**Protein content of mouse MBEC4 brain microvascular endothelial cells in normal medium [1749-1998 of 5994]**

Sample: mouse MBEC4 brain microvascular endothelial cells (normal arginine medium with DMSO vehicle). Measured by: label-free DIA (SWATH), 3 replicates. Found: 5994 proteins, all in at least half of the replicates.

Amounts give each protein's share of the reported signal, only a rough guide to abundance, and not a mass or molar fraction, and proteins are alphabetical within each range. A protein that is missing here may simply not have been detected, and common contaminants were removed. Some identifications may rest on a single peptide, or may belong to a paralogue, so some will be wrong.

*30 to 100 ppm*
* Aatf [Q9JKX4]
* Acadsb [Q9DBL1]
* Acbd3 [Q8BMP6]
* Acsl4 [Q9QUJ7]
* Adam10 [O35598]
* Adh7 [Q64437]
* Adprh [P54923]
* Afdn [Q9QZQ1]
* Ampd2 [Q9DBT5]
* Anapc2 [Q8BZQ7]
* Ap3b1/Ap3b2 [Q9Z1T1]
* Arih1 [Q9Z1K5]
* Arpp19 [P56212]
* Asph [Q8BSY0]
* Atad2 [Q8CDM1]
* Atp6ap1 [Q9R1Q9]
* Atp6v1d [P57746]
* Atp6v1h [Q8BVE3]
* Bak1 [O08734]
* Bola2 [Q8BGS2]
* Bop1 [P97452]
* Brd4/Brd3/Brdt [Q9ESU6]
* Bri3bp [Q8BXV2]
* Cab39 [Q06138]
* Cavin1 [O54724]
* Cbr3 [Q8K354]
* Cdkn2aip [Q8BI72]
* Cers2 [Q924Z4]
* Cherp [Q8CGZ0]
* Chrac1 [Q9JKP8]
* Clns1a [Q61189]
* Cog5 [Q8C0L8]
* Cog6 [Q8R3I3]
* Commd3 [Q63829]
* Commd7 [Q8BG94]
* Cope [O89079]
* Copg2 [Q9QXK3]
* Crk [Q64010]
* Ctbp1 [O88712]
* Cul1 [Q9WTX6]
* Cxadr [P97792]
* Cyp20a1 [Q8BKE6]
* Dbnl [Q62418]
* Dctn4 [Q8CBY8]
* Dido1 [Q8C9B9]
* Dmac1 [Q9CQ00]
* Dnajc2 [P54103]
* Dnajc7 [Q9QYI3]
* Dnttip2 [Q8R2M2]
* Dock7 [Q8R1A4]
* Dpp7 [Q9ET22]
* Eef1e1 [Q9D1M4]
* Eif2b1 [Q99LC8]
* Eif2b5 [Q8CHW4]
* Emc2 [Q9CRD2]
* Emc3 [Q99KI3]
* Emg1 [O35130]
* Eno3 [P21550]
* Exoc4 [O35382]
* Exosc5 [Q9CRA8]
* Fam98b [Q80VD1]
* Farp1 [F8VPU2]
* Fhl3 [Q9R059]
* Fhod1 [Q6P9Q4]
* Fkbp8 [O35465]
* Frg1 [P97376]
* Fundc2 [Q9D6K8]
* Fxn [O35943]
* Gabpa [Q00422]
* Gar1 [Q9CY66]
* Gipc1/Gipc3 [Q9Z0G0]
* Glb1 [P23780]
* Glipr2 [Q9CYL5]
* Glod4 [Q9CPV4]
* Gng12 [Q9DAS9]
* Gng2 [P63213]
* Gnl1 [P36916]
* Gnpnat1 [Q9JK38]
* Gpx4 [O70325]
* Grb2 [Q60631]
* Grwd1 [Q810D6]
* Gstm5 [P48774]
* Gusb [P12265]
* H2-Q2 [Q4KN81]
* H2bc26/H2bu2 [Q8CGP0]
* Hacd3 [Q8K2C9]
* Hint2 [Q9D0S9]
* Hkdc1/Hk2 [Q91W97]
* Hmga2 [P52927]
* Hmmr [Q00547]
* Homer3 [Q99JP6]
* Hpcal1/Hpca [P62748]
* Hspbp1 [Q99P31]
* Htra2 [Q9JIY5]
* Ik [Q9Z1M8]
* Ilkap [Q8R0F6]
* Kif2a [P28740]
* Lgmn [O89017]
* Lmf2 [Q8C3X8]
* Lrpap1 [P55302]
* Lrrc40 [Q9CRC8]
* Lrrfip1 [Q3UZ39]
* Lsm4 [Q9QXA5]
* Lss [Q8BLN5]
* Luc7l [Q9CYI4]
* Luc7l3 [Q5SUF2]
* Magt1 [Q9CQY5]
* Map7d1 [A2AJI0]
* Mapre3 [Q6PER3]
* Marcksl1 [P28667]
* Mat2b [Q99LB6]
* Mfge8 [P21956]
* Mki67 [E9PVX6]
* Mob2 [Q8VI63]
* Morf4l2 [Q9R0Q4]
* Mpdu1 [Q9R0Q9]
* Mrc2 [Q64449]
* Mrpl38 [Q8K2M0]
* Mrps16 [Q9CPX7]
* Mrps28 [Q9CY16]
* Myadm [O35682]
* Mycbp [Q9EQS3]
* Nae1 [Q8VBW6]
* Ndufa7 [Q9Z1P6]
* Ndufs8 [Q8K3J1]
* Necap1 [Q9CR95]
* Nedd8 [P29595]
* Nhp2 [Q9CRB2]
* Nif3l1 [Q9EQ80]
* Nipsnap1 [O55125]
* Nptn [P97300]
* Nt5c2 [Q3V1L4]
* Nub1 [P54729]
* Nup155 [Q99P88]
* Nup160 [Q9Z0W3]
* Nup35 [Q8R4R6]
* Nup37 [Q9CWU9]
* Nup54 [Q8BTS4]
* Nup62 [Q63850]
* Nup98 [Q6PFD9]
* Osbpl9 [A2A8Z1]
* Otud4 [B2RRE7]
* Ovca2 [Q9D7E3]
* Oxsr1 [Q6P9R2]
* P4ha2 [Q60716]
* Paip1 [Q8VE62]
* Pcbp4 [P57724]
* Pcyox1 [Q9CQF9]
* Pdcd10 [Q8VE70]
* Pdcd11 [Q6NS46]
* Pdia5 [Q921X9]
* Pes1 [Q9EQ61]
* Pex14 [Q9R0A0]
* Phldb2 [Q8K1N2]
* Pi4k2a [Q2TBE6]
* Pigs [Q6PD26]
* Pik3c3 [Q6PF93]
* Pip4k2c [Q91XU3]
* Pip4p1 [Q3TWL2]
* Piwil4 [Q8CGT6]
* Pkn2 [Q8BWW9]
* Pofut2 [Q8VHI3]
* Pold1 [P52431]
* Poldip3 [Q8BG81]
* Pole3 [Q9JKP7]
* Polr2b [Q8CFI7]
* Polr2i [P60898]
* Ppig [A2AR02]
* Ppil4 [Q9CXG3]
* Ppm1b/Ppm1a [P36993]
* Ppme1 [Q8BVQ5]
* Ppp1r18 [Q8BQ30]
* Ppp1r8 [Q8R3G1]
* Ppp5c [Q60676]
* Pqbp1 [Q91VJ5]
* Prim2 [P33610]
* Prkra [Q9WTX2]
* Prmt3 [Q922H1]
* Prrc2a [Q7TSC1]
* Psmg2 [Q9EST4]
* Pycr1 [Q922W5]
* Qtrt1 [Q9JMA2]
* Rab32 [Q9CZE3]
* Rab8a/Rab8b [P55258]
* Rabggta [Q9JHK4]
* Rad21 [Q61550]
* Rad50 [P70388]
* Rbbp9 [O88851]
* Rbm12 [Q8R4X3]
* Rbm28 [Q8CGC6]
* Rela [Q04207]
* Rhot1 [Q8BG51]
* Rnps1 [Q99M28]
* Rpp30 [O88796]
* Rrp9 [Q91WM3]
* Sart3 [Q9JLI8]
* Scaf8/Scaf4 [Q6DID3]
* Sec22b [O08547]
* Sec23a [Q01405]
* Sec24d [Q6NXL1]
* Septin5 [Q9Z2Q6]
* Sf3a2 [Q62203]
* Sigmar1 [O55242]
* Slc12a2 [P55012]
* Slc16a1 [P53986]
* Slc25a13 [Q9QXX4]
* Slc2a1 [P17809]
* Sorbs2 [Q3UTJ2]
* Spart [Q8R1X6]
* Sqstm1 [Q64337]
* Srp72 [F8VQC1]
* Srprb [P47758]
* Srrm1 [Q52KI8]
* Ssr3 [Q9DCF9]
* Stam2 [O88811]
* Stoml2 [Q99JB2]
* Ston1 [Q8CDJ8]
* Stxbp1 [O08599]
* Supt4h1b/Supt4h1a [Q9Z199]
* Synj1 [Q8CHC4]
* Tagln [P37804]
* Tbc1d8b [A3KGB4]
* Thumpd1 [Q99J36]
* Timm17b [Q9Z0V7]
* Timm8b [P62077]
* Tmem11 [Q8BK08]
* Tmem126a [Q9D8Y1]
* Tmem30a/Tmem30b [Q8VEK0]
* Top2b [Q64511]
* Trappc3 [O55013]
* Trmt1 [Q3TX08]
* Tsg101 [Q61187]
* Tubb1 [A2AQ07]
* Txn2 [P97493]
* Uap1 [Q91YN5]
* Ubap2 [Q91VX2]
* Ube2h [P62257]
* Ube3a [O08759]
* Ube3c [Q80U95]
* Urod [P70697]
* Usp15 [Q8R5H1]
* Washc2 [Q6PGL7]
* Xrcc5 [P27641]
* Ylpm1 [Q9R0I7]
* Zc3h15 [Q3TIV5]
* Zc3h18 [Q0P678]
* Zc3hav1 [Q3UPF5]
* Zfr [O88532]
* Znf706 [Q9D115]
* Znrd2 [P56873]